# sucA (2-oxoglutarate dehydrogenase E1 component), Escherichia coli

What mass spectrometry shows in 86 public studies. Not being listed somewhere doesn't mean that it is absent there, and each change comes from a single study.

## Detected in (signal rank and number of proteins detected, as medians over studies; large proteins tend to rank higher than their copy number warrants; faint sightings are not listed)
* cultured cells (Escherichia coli with Piromyces finnis)  #32 of 1600 (1 study)
* cultured cells (Escherichia coli with Escherichia virus T7)  #110 of 2700 (1 study)
* bdelloplasts (Escherichia coli with Bdellovibrio bacteriovorus)  #58 of 670 (1 study)
* cultured cells  #130 of 1600 (68 studies, middle half 89 to 230)
* biofilm  #230 of 2100 (2 studies, 130 to 330)
* cultured cells (Escherichia coli with Escherichia phage hildybeyeler)  #430 of 2400 (1 study)
* adhered cells  #680 of 1000 (1 study)
* cultured cells (Escherichia coli with Eggerthella lenta)  #800 of 1300 (1 study)
* SNU-C5 cells (Homo sapiens with Escherichia coli)  #4200 of 9100 (1 study)

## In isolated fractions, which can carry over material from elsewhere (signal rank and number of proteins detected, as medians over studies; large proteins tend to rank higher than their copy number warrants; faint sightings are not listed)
* cultured cells, membrane vesicles, gradient fraction 3  #7 of 1600 (1 study)
* cultured cells, membrane vesicles, gradient fraction 2  #10 of 760 (1 study)
* colony biofilm, outer membrane and extracellular matrix  #25 of 610 (1 study)
* cultured cells, inclusion bodies  #36 of 1100 (1 study)
* culture medium (Escherichia phage lambda with Escherichia coli)  #55 of 1500 (1 study)
* cultured cells, 20S particles  #56 of 1100 (1 study)
* cultured cells, insoluble fraction  #79 of 1100 (3 studies, 27 to 450)
* cultured cells, membrane vesicles, gradient fraction 4  #120 of 2000 (1 study)
* cultured cells, membranes  #130 of 2000 (1 study)
* cultured cells, soluble high molecular weight fraction  #130 of 1800 (1 study)
* cultured cells, OOPS interphase  #120 of 1100 (1 study)
* cultured cells, soluble fraction  #230 of 2100 (1 study)
* cultured cells, protein aggregates  #250 of 2400 (1 study)
* cultured cells, 40S particles  #170 of 1000 (1 study)
* cultured cells, Tris-soluble fraction  #210 of 830 (1 study)
* cultured cells, 30S ribosomal particles  #270 of 1000 (1 study)
* cultured cells, membrane vesicles, gradient fraction 7  #430 of 2000 (1 study)

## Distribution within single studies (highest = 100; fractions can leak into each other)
* fractions of cultured cells: membrane vesicles, gradient fraction 3 100, membrane vesicles, gradient fraction 2 72, membrane vesicles, gradient fraction 4 19, membranes 16, down to membrane vesicles, gradient fraction 6 5

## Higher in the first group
* Escherichia coli MG1655 cells grown in LB | dnaKJ deletion vs wild type | 2.8-fold (n=2)
* Escherichia coli MG1655 cells grown in LB | dnaKJ and lon deletion vs wild type | 2.3-fold (n=2)
* Escherichia coli W3110 Δrha cells carrying a rhamnose-inducible expression vector, grown in LB | periplasmic hGH production (OmpA signal peptide) vs empty vector | 1.6-fold (n=3)
* uropathogenic Escherichia coli CFT073 cells grown in MOPS glucose minimal medium | aerobic vs anaerobic growth, wild type | 4.4-fold (n=3)
* Escherichia coli K-12 MG1655 cells grown in MOPS glucose minimal medium | aerobic vs anaerobic growth, wild type | 4.4-fold (n=3)
* Escherichia coli MG1655 cultures grown to mid-log phase | relA spoT double mutant vs wild type | 2-fold (n=3)
* 20S particles from sucrose gradients of Escherichia coli K-12 cells vs 30S ribosomal particles from sucrose gradients of Escherichia coli K-12 cells | 20S particles vs 30S particles, both in rneΔMTS strain | 3.4-fold (n=3)
* Escherichia coli K-12 DH5α cells grown in M9LB medium | exponential phase vs lag phase | 1.9-fold (n=3)
* OOPS interphase (protein-RNA adducts) from UV-cross-linked Escherichia coli K-12 DH5α cells grown in M9LB medium | exponential phase vs lag phase | 1.6-fold (n=3)
* Escherichia coli ATCC 25922 cultures in LB medium | recA deletion vs wild type, both treated with ciprofloxacin | 1.6-fold (n=6)
* Escherichia coli BW25113 cells grown anaerobically in LB with nitrate | mnmA deletion vs wild type | 2.1-fold (n=3)
* Escherichia coli K-12 MG1655 cultures in minimal medium | 0.95 mM glyphosate from start (chronic) vs vehicle control | 1.8-fold (n=3)
* Escherichia coli cells grown in M9 minimal medium | glucose plus casamino acids vs glucose only, strain LY177 | 1.9-fold (n=3)
* Escherichia coli BLR(DE3) cells grown in Luria Bertani broth | stationary phase (22 h) vs exponential phase (3 h) | 2.1-fold (n=5)
* human SNU-C5 colorectal cancer cells | EPEC-0 infection (2 h) vs uninfected | 12-fold (n=2)
* human SNU-C5 colorectal cancer cells | EPEC-1 infection (2 h) vs uninfected | 66-fold (n=2)
* human SNU-C5 colorectal cancer cells | EPEC-2 infection (2 h) vs uninfected | 51-fold (n=2)
* human SNU-C5 colorectal cancer cells | EPEC-1 TirAA infection (2 h) vs uninfected | 74-fold (n=2)

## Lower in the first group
* Escherichia coli K-12 cells | editing-deficient IleRS vs wild-type IleRS, both with clpB deletion and norvaline added | 1.6-fold (n=4)
* Escherichia coli K-12 cells | norvaline added vs no addition, editing-deficient IleRS with clpB deletion | 1.7-fold (n=4)
* Escherichia coli K-12 cells | valine added vs no addition, editing-deficient IleRS | 1.5-fold (n=4)
* Escherichia coli K-12 cells | norvaline added vs no addition, editing-deficient IleRS | 1.6-fold (n=4)
* Escherichia coli K-12 MG1655 cells grown in MOPS glucose minimal medium | fur deletion vs wild type, aerobic growth | 1.7-fold (n=3)
* Escherichia coli K-12 cells growing in LB | 90 min outgrowth vs stationary phase (0 min) | 4.5-fold (n=2)
* Escherichia coli K-12 DH5α cells grown in M9LB medium | early stationary phase vs exponential phase | 2.5-fold (n=3)
* OOPS interphase (protein-RNA adducts) from UV-cross-linked Escherichia coli K-12 DH5α cells grown in M9LB medium | early stationary phase vs exponential phase | 2.1-fold (n=3)
* Escherichia coli ATCC 25922 grown to early stationary phase in Mueller-Hinton broth | nitroxoline-resistant mutant M1 vs wild type | 2.7-fold (n=4)
* Escherichia coli ATCC 25922 grown to early stationary phase in Mueller-Hinton broth | nitroxoline-resistant mutant M7 vs wild type | 1.6-fold (n=4)
* Escherichia coli ATCC 25922 grown to early stationary phase in Mueller-Hinton broth | nitroxoline-resistant mutant M10 vs wild type | 2.3-fold (n=4)
* Escherichia coli K-12 MG1655 cultures | lon E240K suppressor vs rnpA49 parent, both at 30 C | 1.4-fold (n=2)
* Escherichia coli K-12 MG1655 cultures | lon E240K suppressor vs rnpA49 parent, both at 40 C | 1.6-fold (n=2)
* Escherichia coli ATCC 25922 cells grown in LB to early stationary phase | corramycin (0.125x MIC) vs DMSO | 1.7-fold (n=4)
* Escherichia coli cells grown in M9 minimal medium | strain LY177 vs strain BW25113, both in glucose | 1.9-fold (n=3)

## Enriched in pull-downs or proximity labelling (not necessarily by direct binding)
* pull-downs from Escherichia coli MG1655 lysate with immobilized DXPS-ABP 1 adducts | DXPS-ABP 1 adduct pull-down vs biotin control | 2.3-fold (n=3, technical repeats)

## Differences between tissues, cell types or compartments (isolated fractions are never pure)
* Escherichia coli cultured cells | outer membrane vesicles vs parent whole bacteria | 2.9-fold lower (n=3)